CL 18:1_16:0_16:1_18:1

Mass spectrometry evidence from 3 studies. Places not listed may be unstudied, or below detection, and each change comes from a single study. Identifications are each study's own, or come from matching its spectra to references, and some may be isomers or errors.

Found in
A549 cells (Homo sapiens)  1 study
LS174T cells (Homo sapiens)  1 study
RCC4 cells (Homo sapiens)  1 study
liver (Mus musculus)  1 study